## TFCP2 (Alpha-globin transcription factor CP2) in Homo sapiens (entries 1 to 251 of 503)

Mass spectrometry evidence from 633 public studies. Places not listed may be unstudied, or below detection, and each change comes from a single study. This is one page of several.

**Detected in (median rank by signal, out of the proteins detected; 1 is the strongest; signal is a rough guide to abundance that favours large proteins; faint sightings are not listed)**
COR-L24 cells	#1500 of 8500 (1 study)
iPSC-derived dopaminergic neurons	#1600 of 8800 (1 study)
143B cells	#1200 of 4500 (1 study)
NB1 cells	#1600 of 8300 (2 studies, 1500 to 1700)
NT2-D1 cells	#1300 of 4800 (1 study)
KCNR cells	#1800 of 8700 (1 study)
IMR-32 cells	#1100 of 3200 (1 study)
iPSC-derived cortical neurons	#1500 of 5500 (2 studies, 1300 to 1600)
Mast97 cells	#1900 of 8700 (1 study)
SCaBER cells	#1500 of 5400 (1 study)
iPSC-derived neuronal cells	#1800 of 7600 (1 study)
Flp-In 293 cells	#1800 of 7700 (1 study)
NCI-H660 cells	#2000 of 9500 (1 study)
MAST109 cells	#2100 of 8700 (1 study)
QBI-293 cells	#1800 of 7000 (1 study)
skin organoid epidermis	#1900 of 7100 (1 study)
SK-N-BE(2)-C cells	#1600 of 4700 (1 study)
OPM-2 cells	#2000 of 8100 (1 study)
neural stem cells	#2100 of 8400 (2 studies, 2100 to 2200)
CD4+ T cells	#2000 of 7700 (2 studies, 1600 to 2500)
iPSC-derived midbrain progenitor cells	#1900 of 6700 (1 study)
Ramos cells	#1700 of 5500 (4 studies, 1400 to 2700)
Ewing sarcoma cells	#2000 of 7300 (1 study)
naive pluripotent stem cells	#1600 of 4300 (1 study)
MelJuSo cells	#2000 of 6700 (1 study)
HUVEC-CS cells	#1900 of 5900 (1 study)
trophectoderm-like cells	#2300 of 8600 (1 study)
OMM2.5 cells	#1500 of 3400 (1 study)
soleus muscle	#1900 of 5800 (1 study)
MV4-11 cells	#2100 of 6700 (5 studies, 1800 to 2800)
LP-1 cells	#2300 of 8100 (1 study)
WaGa cells (Homo sapiens with Merkel cell polyomavirus)	#1700 of 4200 (1 study)
lung tumor	#2000 of 5900 (2 studies, 1600 to 2400)
IMR-90 cells	#2300 of 7500 (1 study)
double-positive cells	#2000 of 5800 (1 study)
iPSC-derived neurons	#2200 of 6600 (5 studies, 1400 to 2900)
neurons	#2000 of 5800 (1 study)
medulloblastoma	#2400 of 7700 (2 studies, 1900 to 2900)
induced pluripotent stem cells	#2400 of 7500 (14 studies, middle half 1800 to 3200)
neural progenitor cells	#2300 of 7300 (3 studies, 2000 to 3200)
THP-1 macrophages (Homo sapiens with Vaccinia virus)	#2300 of 7200 (1 study)
MKL-1 cells (Homo sapiens with Merkel cell polyomavirus)	#1700 of 3900 (1 study)
OV231 cells	#2300 of 7200 (1 study)
pluripotent stem cell-derived neurons	#1800 of 4100 (1 study)
CD34+ hematopoietic stem/progenitor cells	#2300 of 7000 (1 study)
colon cancer cells	#2200 of 6100 (1 study)
T-ALL cells	#2400 of 7500 (1 study)
AML blasts	#2100 of 5800 (2 studies, 1600 to 2600)
fibroblasts (Homo sapiens with human cytomegalovirus)	#2300 of 6600 (1 study)
iPS cells	#1800 of 3800 (4 studies, 1400 to 2700)
Panc 10.05 cells	#2100 of 5500 (1 study)
Merkel cell carcinoma xenograft tumor (Homo sapiens with Mus musculus)	#3000 of 11000 (1 study)
NBL-S cells	#1800 of 3900 (1 study)
Caco-2 cells (Homo sapiens with Severe acute respiratory syndrome coronavirus 2)	#2000 of 4900 (3 studies, 1100 to 2800)
SH-SY5Y cells	#2500 of 7500 (12 studies, middle half 2000 to 3100)
PSN1 cells	#2700 of 8900 (1 study)
HEK293 Flp-In cells	#2700 of 8400 (1 study)
embryonic stem cells	#2500 of 7200 (5 studies, 1800 to 3100)
DLD-1 cells	#2600 of 7800 (4 studies, 1600 to 3800)
H9 embryonic stem cells	#2000 of 4600 (1 study)
kidney organoids	#1800 of 3800 (2 studies, 1600 to 2100)
HEK293T cells	#2300 of 6200 (27 studies, middle half 1900 to 3100)
HFFF-TERT fibroblasts (Homo sapiens with human cytomegalovirus)	#2300 of 5800 (1 study)
MOLM-13 cells	#2100 of 4800 (4 studies, 1100 to 3100)
jejunal enteroids	#2500 of 6700 (1 study)
lentoid bodies	#2800 of 8700 (1 study)
sputum	#1500 of 2600 (1 study)
SW1463 cells	#2800 of 8600 (1 study)
T-REx-293 cells	#2500 of 7100 (2 studies, 2200 to 2900)
SW620 cells	#2400 of 6500 (5 studies, 1600 to 3900)
H1299 cells	#2600 of 7300 (3 studies, 2000 to 3500)
cerebral organoids	#2400 of 6100 (7 studies, 1500 to 4900)
HAP1 cells	#2500 of 7100 (9 studies, middle half 2200 to 3200)
AsPC-1 cells	#2200 of 5300 (2 studies, 1900 to 2600)
HMC3 cells	#2800 of 8100 (2 studies, 2500 to 3000)
LGG275 astrocytoma cells	#2300 of 5300 (1 study)
THP-1 macrophages	#2300 of 5500 (5 studies, 2100 to 3500)
LUHMES cells	#2200 of 4700 (2 studies, 1400 to 2900)
PeTa cells	#1900 of 3700 (1 study)
LS1034 cells	#2800 of 7900 (1 study)
ACHN cells	#1800 of 3400 (1 study)
GAMG cells	#2600 of 7000 (2 studies, 1400 to 3900)
Flp-In T-REx 293 cells	#2900 of 8300 (1 study)
HEK293 cells	#2600 of 6600 (35 studies, middle half 2200 to 3100)
intestinal epithelial cell monolayers	#2400 of 5500 (1 study)
NLF cells	#1900 of 3600 (1 study)
HT-29 cells	#2900 of 8300 (4 studies, 2200 to 3600)
medulloblastoma tumor	#2900 of 8300 (1 study)
RKO cells	#2400 of 5600 (4 studies, 1500 to 4000)
NCH82 cells	#1600 of 2600 (1 study)
U2OS cells	#2800 of 7500 (8 studies, middle half 2400 to 3300)
K562 cells	#2500 of 6200 (19 studies, middle half 2000 to 3100)
glioma stem cells	#3000 of 8500 (2 studies, 2900 to 3100)
cortical organoids	#2300 of 4900 (4 studies, 1600 to 2500)
NCI-H23 cells	#2400 of 5400 (2 studies, 1300 to 3500)
mesenchymal stem cells	#2800 of 7200 (2 studies, 2700 to 2800)
iPSC-derived endothelial cells	#2700 of 6700 (1 study)
enteroids	#2600 of 6300 (1 study)
microglia	#2800 of 7200 (1 study)
memory T cells	#2400 of 5500 (1 study)
acute myeloid leukemia cells	#2200 of 4300 (1 study)
Ishikawa cells	#2400 of 5400 (2 studies, 2100 to 2800)
iPSC-derived cardiomyocyte differentiation culture	#2200 of 4400 (1 study)
iPSC-derived cardiac cells	#2700 of 6800 (1 study)
LM3 cells	#2400 of 5300 (1 study)
EGI-1 cells	#2500 of 5800 (1 study)
VCaP cells	#2600 of 6300 (2 studies, 2400 to 2900)
peripheral blood AML blasts	#2500 of 5500 (1 study)
HEK293T cells (Homo sapiens with Severe acute respiratory syndrome coronavirus 2)	#2400 of 5200 (1 study)
CD8+ CAR-T cells	#2700 of 6400 (1 study)
A2780 cells	#2900 of 7300 (3 studies, 2300 to 2900)
epithelial cells	#1800 of 2900 (1 study)
MKN45 cells	#1700 of 2400 (1 study)
neutrophils	#2400 of 5000 (1 study)
ML-2 cells	#2600 of 5800 (1 study)
Huh7 xenograft tumor (Homo sapiens with Mus musculus)	#2200 of 4400 (1 study)
induced neurons	#2800 of 7000 (4 studies, 1700 to 5100)
glioblastoma cells	#2900 of 7200 (3 studies, 2600 to 4600)
OE33 cells	#2500 of 5500 (1 study)
H441 cells	#3000 of 7700 (2 studies, 2400 to 3600)
placenta barrier model	#2900 of 7000 (1 study)
MOLT-4 cells	#2600 of 5600 (2 studies, 2400 to 2700)
BT-474 cells	#2600 of 5600 (3 studies, 2500 to 3500)
HCT116 cells	#2600 of 5900 (24 studies, middle half 2300 to 3000)
intermediate monocytes	#2200 of 4100 (1 study)
SW48 cells	#2000 of 3400 (1 study)
TT cells	#3100 of 8100 (1 study)
Panc-1 cells	#2800 of 6600 (5 studies, 1700 to 3800)
teratoma	#2000 of 3400 (1 study)
mobilized peripheral blood CD34+ cells	#3200 of 8300 (1 study)
frontal lobe	#1900 of 3000 (1 study)
thymus	#1900 of 3100 (1 study)
adipose-derived stem cells	#2000 of 3100 (1 study)
SK-N-SH cells	#2000 of 3300 (1 study)
naive T cells	#2600 of 5400 (1 study)
SW480 cells	#3000 of 7400 (6 studies, 2200 to 4200)
peripheral blood leukemia cells	#2700 of 5600 (3 studies, 2600 to 2900)
NALM-6 cells	#3200 of 8100 (1 study)
keratinocytes	#2300 of 4300 (3 studies, 2200 to 2900)
SK-N-SH cells (Homo sapiens with West Nile virus)	#2000 of 3200 (1 study)
HaCaT cells	#3300 of 8400 (3 studies, 2600 to 3800)
Caco-2 cells	#2600 of 5200 (5 studies, 1800 to 3000)
leukemic stem/progenitor cells	#3200 of 7800 (1 study)
THP-1 cells (Homo sapiens with Mycobacterium marinum)	#2000 of 3100 (1 study)
A375 cells	#2800 of 6000 (11 studies, middle half 2600 to 3200)
ChiPS4 cells	#2200 of 3900 (1 study)
UM-UC-3 cells	#2300 of 4100 (2 studies, 1800 to 2900)
endothelial cells	#2400 of 4300 (1 study)
A549 cells (Homo sapiens with Severe acute respiratory syndrome coronavirus 2)	#2400 of 4500 (3 studies, 2400 to 4700)
colon organoids	#3100 of 7500 (1 study)
sperm	#3000 of 6800 (2 studies, 2200 to 3800)
conventional CD4+ T cells	#2000 of 3000 (1 study)
MEG-01 cells	#3100 of 7300 (2 studies, 2600 to 3600)
2102Ep cells	#2100 of 3200 (1 study)
brain	#2900 of 6300 (1 study)
SK-N-BE(2) cells	#3000 of 6600 (2 studies, 2400 to 3500)
carotid atherosclerotic plaque	#2400 of 4400 (1 study)
iPSC-derived astrocytes (Homo sapiens with JC polyomavirus)	#3200 of 7600 (1 study)
intestinal organoid monolayers (Homo sapiens with microbial community)	#2900 of 6300 (1 study)
DU145 cells	#2900 of 6200 (2 studies, 2800 to 3000)
gastric cancer cell lines	#3200 of 7500 (1 study)
HPAC cells	#2900 of 6100 (1 study)
ME-1 cells	#2800 of 5800 (1 study)
BeWo b30 cells	#2300 of 4000 (1 study)
SK-N-SH cells (Homo sapiens with Japanese encephalitis virus)	#2100 of 3200 (1 study)
iPSC-derived midbrain dopaminergic neurons	#3100 of 6800 (2 studies, 2900 to 3300)
NB4 cells	#2600 of 4900 (2 studies, 2200 to 3000)
KM12 cells	#3100 of 6700 (1 study)
SQ20B cells	#2100 of 3200 (1 study)
colorectal tumor	#3400 of 8000 (2 studies, 2800 to 4000)
KM12C cells	#3100 of 6800 (1 study)
T24 cells	#2900 of 5700 (3 studies, 1500 to 3100)
cholangiocytes	#3300 of 7500 (1 study)
cardiac organoids	#3100 of 6600 (1 study)
blood neutrophils	#2500 of 4400 (2 studies, 2000 to 3000)
HPB-ALL cells	#2200 of 3200 (1 study)
A549-ACE2 cells	#2700 of 5100 (1 study)
A549-hACE2 cells (Homo sapiens with Severe acute respiratory syndrome coronavirus 2)	#3100 of 6700 (1 study)
SIG-M5 cells	#2900 of 5800 (1 study)
A549-hACE2 cells	#3100 of 6700 (1 study)
KM12L4a cells	#2900 of 5600 (1 study)
neuroblastoma cells	#2400 of 3800 (1 study)
A549-ACE2 cells (Homo sapiens with Severe acute respiratory syndrome coronavirus 2)	#2800 of 5200 (1 study)
A549 cells (Homo sapiens with Simian adenovirus Y25 with Severe acute respiratory syndrome coronavirus 2)	#3100 of 6400 (1 study)
AML cells	#2900 of 5700 (3 studies, 2300 to 3200)
BE(2)-C cells	#3300 of 7400 (1 study)
RS4;11 cells	#3000 of 5800 (1 study)
HCC1937 cells	#2500 of 4100 (1 study)
KYSE-270 cells	#3500 of 8300 (1 study)
U-87 MG cells	#3500 of 7900 (2 studies, 3000 to 3900)
OV81.2 cells	#3300 of 7200 (1 study)
mature monocyte-derived dendritic cells	#2400 of 3800 (1 study)
THP-1 cells	#2900 of 5500 (12 studies, middle half 1800 to 3100)
MDA-MB-468 cells	#3200 of 6700 (3 studies, 3200 to 3900)
oral squamous cell carcinoma	#2700 of 4600 (1 study)
lymphoma cell lines	#3800 of 9100 (1 study)
HT-1080 cells	#3200 of 6600 (4 studies, 2700 to 4000)
HBEC3-KT cells	#2700 of 4600 (1 study)
jejunal mucosa	#3200 of 6400 (1 study)
LPS141 cells	#3200 of 6600 (1 study)
brain organoids (Homo sapiens with Oropouche virus)	#2900 of 5200 (1 study)
ovarian tumor	#3400 of 7300 (3 studies, 2900 to 4300)
blastocyst	#3000 of 5800 (1 study)
A673 cells	#3100 of 5900 (2 studies, 3000 to 3200)
Huh7 cells	#3400 of 7300 (10 studies, middle half 2800 to 4200)
AGS cells	#3200 of 6400 (2 studies, 3000 to 3400)
skin	#2700 of 4500 (4 studies, 2000 to 3500)
NCI-H1568 cells	#3400 of 7200 (1 study)
dental pulp stem cells	#2700 of 4400 (1 study)
liver metastasis	#3400 of 7000 (1 study)
pluripotent stem cells	#3000 of 5600 (1 study)
lung adenocarcinoma cells	#3400 of 7100 (2 studies, 2400 to 4400)
RCC4 cells	#3200 of 6300 (1 study)
CCRF-CEM cells	#2400 of 3600 (1 study)
differentiated neural progenitor cells	#3100 of 5900 (1 study)
A431 cells	#3600 of 7900 (3 studies, 2900 to 5100)
monocyte-derived mature dendritic cells	#2500 of 3900 (1 study)
LNCaP cells	#3300 of 6300 (1 study)
EOL-1 cells	#3100 of 5900 (1 study)
monocyte-derived mature dendritic cells (Homo sapiens with Human alphaherpesvirus 2)	#2600 of 3900 (1 study)
iPSC-derived myoblasts	#3100 of 5700 (1 study)
cancer cell lines	#3400 of 6900 (2 studies, 3300 to 3600)
A549 cells	#3500 of 7300 (18 studies, middle half 3000 to 4200)
brain microvascular endothelial cells	#3000 of 5100 (4 studies, 2500 to 3700)
UT-7 cells	#3200 of 5900 (1 study)
Jurkat cells	#3400 of 6700 (10 studies, middle half 2800 to 4100)
iPSC-derived neural cells	#3800 of 8300 (1 study)
NCI-H2030 cells	#3100 of 5600 (2 studies, 2900 to 3400)
HUVEC	#3800 of 8500 (3 studies, 3100 to 4100)
SD-1 cells	#3200 of 5700 (1 study)
A375R cells	#3100 of 5600 (1 study)
monocyte-derived mature dendritic cells (Homo sapiens with Human alphaherpesvirus 1)	#2600 of 3900 (1 study)
cervical squamous cell carcinoma cells	#3300 of 6300 (1 study)
CD34+ bone marrow cells	#2700 of 4100 (1 study)
peripheral blood mononuclear cells	#3300 of 6100 (4 studies, 2600 to 3900)
mature monocyte-derived dendritic cells (Homo sapiens with human herpesvirus 1)	#2600 of 3800 (1 study)
HMy2.C1R cells	#3700 of 7700 (1 study)
patient-derived glioblastoma cells	#2700 of 4100 (1 study)
BT-20 cells	#3300 of 6000 (2 studies, 1900 to 4700)
MEL202 R625G-DEG cells	#3800 of 7900 (1 study)
HepG2 cells	#3700 of 7800 (12 studies, middle half 3500 to 3900)
HL-60 cells	#3200 of 5700 (3 studies, 1500 to 3600)
iPSC-derived cardiomyocytes	#3300 of 6200 (3 studies, 2900 to 3800)
diffuse intrinsic pontine glioma cells	#2600 of 3800 (1 study)
stem cell-derived cerebral organoids	#3200 of 5600 (1 study)
BJ-5ta cells	#3400 of 6400 (1 study)
H4 cells	#3000 of 5100 (1 study)
mature monocyte-derived dendritic cells (Homo sapiens with human herpesvirus 2)	#2600 of 3800 (1 study)
monocytes	#2600 of 3900 (1 study)
urothelial tumoroids	#2600 of 3800 (1 study)
head and neck squamous cell carcinoma tumor	#4100 of 9200 (1 study)